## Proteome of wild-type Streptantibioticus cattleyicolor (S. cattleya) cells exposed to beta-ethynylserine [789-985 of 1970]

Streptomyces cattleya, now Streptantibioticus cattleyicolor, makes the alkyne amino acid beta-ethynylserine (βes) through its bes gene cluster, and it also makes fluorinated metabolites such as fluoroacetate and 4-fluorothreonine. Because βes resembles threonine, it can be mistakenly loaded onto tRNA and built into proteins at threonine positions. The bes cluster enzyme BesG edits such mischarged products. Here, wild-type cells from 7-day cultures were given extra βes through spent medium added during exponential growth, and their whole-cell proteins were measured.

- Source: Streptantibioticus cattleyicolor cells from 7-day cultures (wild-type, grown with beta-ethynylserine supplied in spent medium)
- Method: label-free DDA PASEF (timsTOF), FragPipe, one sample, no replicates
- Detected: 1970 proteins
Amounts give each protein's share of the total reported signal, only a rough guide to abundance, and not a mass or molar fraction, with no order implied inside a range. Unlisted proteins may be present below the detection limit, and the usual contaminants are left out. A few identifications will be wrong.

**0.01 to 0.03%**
gene	protein
ackA	Acetate kinase
araB	Ribulokinase
argD	Acetylornithine aminotransferase
argS	Arginine--tRNA ligase
carB	Carbamoyl-phosphate synthase large chain
cefF	CefF protein
coaE	Dephospho-CoA kinase
def	Peptide deformylase
dnaJ	Chaperone protein DnaJ
efp	Elongation factor P
ftsE	Cell division ATP-binding protein FtsE
ftsZ	Cell division protein FtsZ
gatA	Glutamyl-tRNA(Gln) amidotransferase subunit A
guaB1	GMP reductase
hutH	Histidine ammonia-lyase
msrA	Peptide methionine sulfoxide reductase MsrA
murF	UDP-N-acetylmuramoyl-tripeptide--D-alanyl-D-alanine ligase
nrdR	Transcriptional repressor NrdR
nuoB	NADH-quinone oxidoreductase subunit B
prfB	Peptide chain release factor 2
prs	Ribose-phosphate pyrophosphokinase
pup	Prokaryotic ubiquitin-like protein Pup
purD	Phosphoribosylamine--glycine ligase
purL	Phosphoribosylformylglycinamidine synthase subunit PurL
rpmD	Large ribosomal subunit protein uL30
rpsJ	Small ribosomal subunit protein uS10
rsmI	Ribosomal RNA small subunit methyltransferase I
SCATT_00740	Putative cellobiose ABC transporter solute-binding protein
SCATT_01140	Uncharacterized protein
SCATT_03170	Cytochrome P450 monooxygenase CYP105B2
SCATT_03800	GntR family transcriptional regulator
SCATT_03960	Uncharacterized protein
SCATT_04020	CoA-binding domain-containing protein
SCATT_04490	Extracellular solute-binding protein family 1
SCATT_05160	GCN5-related N-acetyltransferase
SCATT_07320	Alpha-glucosidase
SCATT_07590	Acyl-CoA synthetase
SCATT_07990	Peptidase M20 dimerisation domain-containing protein
SCATT_09000	Oxidoreductase
SCATT_09680	Partitioning or sporulation protein
SCATT_10240	Oxidoreductase
SCATT_10430	Mg-protoporphyrin IX chelatase
SCATT_10680	Oxidoreductase
SCATT_10950	Glucose-6-phosphate dehydrogenase assembly protein OpcA
SCATT_11090	Putative hydrolase
SCATT_11460	Uncharacterized protein
SCATT_11800	NYN domain-containing protein
SCATT_12220	Phytoene dehydrogenase
SCATT_12240	Methylenetetrahydrofolate reductase
SCATT_12260	Transcriptional regulatory protein
SCATT_12270	Ferredoxin reductase
SCATT_12360	Phospho-2-dehydro-3-deoxyheptonate aldolase
SCATT_13100	Regulatory protein
SCATT_13750	Uncharacterized protein
SCATT_15320	Secreted protein
SCATT_15490	Transcriptional activator domain containing protein
SCATT_15630	Caspase domain-containing protein
SCATT_15960	Hit-family protein
SCATT_16310	Peptidase M48 domain-containing protein
SCATT_17380	Uncharacterized protein
SCATT_17710	CHAD domain-containing protein
SCATT_18490	Acetyl/propionyl CoA carboxylase, beta subunit
SCATT_18520	Putative acyl-CoA dehydrogenase
SCATT_19230	DUF3618 domain-containing protein
SCATT_19240	thioredoxin-dependent peroxiredoxin
SCATT_20140	Bifunctional glucose-6-phosphate/mannose-6-phosphate isomerase C-terminal domain-containing protein
SCATT_20480	Acyl-CoA dehydrogenase
SCATT_20640	non-specific serine/threonine protein kinase
SCATT_20680	N-formimino-L-glutamate deiminase
SCATT_20700	Allantoate amidohydrolase
SCATT_20790	Acyl-CoA synthetase
SCATT_20850	DUF4287 domain-containing protein
SCATT_21290	Two-component system response regulator
SCATT_21610	2-Methylisocitrate lyase, PEP mutase family
SCATT_21820	Purine nucleoside phosphorylase
SCATT_22380	Uncharacterized protein
SCATT_23240	FO synthase
SCATT_23290	Luciferase-like domain-containing protein
SCATT_23580	Putative short chain dehydrogenase
SCATT_23780	ABC transport system ATP-binding protein
SCATT_23800	Iron (Metal) dependent repressor, DtxR family
SCATT_23860	Oxidoreductase
SCATT_24540	ATPase-like protein
SCATT_25790	Putative integral membrane protein
SCATT_26280	2-amino-4-hydroxy-6-hydroxymethyldihydropteridine diphosphokinase
SCATT_28340	PFQ25.4
SCATT_28470	Putative methyltransferase
SCATT_29830	Bifunctional protein (Histidine kinase and regulator)
SCATT_30200	Iron permease FTR1
SCATT_30380	Branched-chain alpha keto acid dehydrogenase E1 beta subunit
SCATT_30460	NAD(P)H quinone oxidoreductase, PIG3 family
SCATT_30770	protein-serine/threonine phosphatase
SCATT_30800	non-specific serine/threonine protein kinase
SCATT_31310	1L-myo-inositol-1-phosphate synthase
SCATT_31950	Putative ABC transporter ATP-binding protein
SCATT_32060	histidine kinase
SCATT_32070	Roadblock/LAMTOR2 domain-containing protein
SCATT_32640	FAD-dependent monooxygenase
SCATT_32990	Putative purine phosphoribosyltransferase
SCATT_33380	Lsr2-like protein
SCATT_34230	3'-phosphate/5'-hydroxy nucleic acid ligase
SCATT_34580	Cell division-related protein
SCATT_34840	NADH dehydrogenase subunit M
SCATT_34860	Oxidoreductase
SCATT_34940	Oxidoreductase
SCATT_36640	Putative cholesterol oxidase
SCATT_36710	Class II aldolase/adducin N-terminal domain-containing protein
SCATT_36850	Uncharacterized protein
SCATT_37460	Succinate dehydrogenase iron-sulfur subunit
SCATT_37960	Purine nucleoside phosphorylase
SCATT_38420	REase associating with pPIWI RE domain-containing protein
SCATT_38470	Uncharacterized protein
SCATT_38620	SAF domain-containing protein
SCATT_38730	Secreted protein
SCATT_38800	Putative ATP-binding protein
SCATT_38940	Methyltransferase
SCATT_39450	Uncharacterized protein
SCATT_39800	Succinyl-diaminopimelate desuccinylase
SCATT_40310	Putative restriction endonuclease domain-containing protein
SCATT_40700	KANL3/Tex30 alpha/beta hydrolase-like domain-containing protein
SCATT_40780	Permease
SCATT_41170	Two-component system response regulator
SCATT_41340	Beta-lactamase domain-containing protein
SCATT_41630	Homoserine dehydrogenase
SCATT_41890	Corrinoid adenosyltransferase
SCATT_41950	Uncharacterized protein
SCATT_42200	Cholesterol esterase
SCATT_42260	Transferase
SCATT_42450	glycogen phosphorylase
SCATT_42460	Neutral metalloproteinase
SCATT_44770	Acetyltransferase
SCATT_45400	Polar amino acid ABC transporter, inner membrane subunit
SCATT_45690	Vitamin B12-dependent ribonucleotide reductase
SCATT_46140	VOC domain-containing protein
SCATT_46320	DUF3710 domain-containing protein
SCATT_46430	Trk system potassium uptake protein TrkA
SCATT_46580	ornithine carbamoyltransferase
SCATT_46660	Transcriptional repressor protein
SCATT_46680	ABC transporter related protein
SCATT_47040	Leucine-binding protein domain-containing protein
SCATT_48250	Exonuclease
SCATT_48410	Sterol-binding domain protein
SCATT_48510	Dehydratase
SCATT_48700	DUF5107 domain-containing protein
SCATT_49180	Putative acetyl/propionyl CoA carboxylase beta subunit
SCATT_49220	SalK
SCATT_49380	Squalene-hopene cyclase
SCATT_50320	Phenylacetate-coenzyme A ligase
SCATT_50670	UvrABC system protein A
SCATT_50750	Putative phosphohydrolase
SCATT_51540	Oligopeptide/dipeptide ABC transporter, ATPase subunit
SCATT_51590	tRNA (adenine(58)-N(1))-methyltransferase TrmI
SCATT_51700	Peptidyl-prolyl cis-trans isomerase
SCATT_51710	Peptidyl-prolyl cis-trans isomerase
SCATT_52000	histidine kinase
SCATT_52250	Methyltransferase domain-containing protein
SCATT_53510	Putative RNA-binding Sun protein
SCATT_53530	Putative transcriptional regulator
SCATT_53900	Transcription regulator AsnC
SCATT_55420	Beta-lactamase
SCATT_55570	UspA domain-containing protein
SCATT_55810	Uncharacterized protein
SCATT_56870	Isopenicillin N synthase
SCATT_57800	Uncharacterized protein
SCATT_58150	Glutamate dehydrogenase
SCATT_p01690	YciI-like protein
SCATT_p02530	ChlA1
SCATT_p03400	Short-chain dehydrogenase/reductase SDR
SCATT_p04240	Cytochrome P450
SCATT_p04380	Amidohydrolase
SCATT_p06530	SDR family oxidoreductase
SCATT_p06820	Transcriptional regulator
SCATT_p07190	Extracellular solute-binding protein family 1
SCATT_p07340	Alanine racemase N-terminal domain-containing protein
SCATT_p07530	Uncharacterized protein
SCATT_p07770	Methyltransferase type 11 domain-containing protein
SCATT_p08680	HEAT repeat domain-containing protein
SCATT_p08990	Putative oxigenase
SCATT_p09600	ABC transporter ATP-binding protein
SCATT_p09710	AB hydrolase-1 domain-containing protein
SCATT_p09990	50S ribosomal protein L21
SCATT_p10780	AAA+ ATPase domain-containing protein
SCATT_p11660	Putative glutamate--cysteine ligase 2
SCATT_p11770	YbaK/aminoacyl-tRNA synthetase-associated domain-containing protein
SCATT_p12620	Putative cytochrome P450
SCATT_p12960	Alpha-galactosidase
SCATT_p13420	Oxidoreductase molybdopterin binding subunit
SCATT_p13520	Zinc-ribbon domain-containing protein
SCATT_p13570	Gp5/Type VI secretion system Vgr protein OB-fold domain-containing protein
SCATT_p13660	WD40 domain protein beta Propeller protein
SCATT_p15820	Oxidoreductase domain-containing protein
secD	Protein translocase subunit SecD
sepF	Cell division protein SepF
tsaD	tRNA N6-adenosine threonylcarbamoyltransferase
tyrS	Tyrosine--tRNA ligase
xylB	Xylulose kinase
ychF	Ribosome-binding ATPase YchF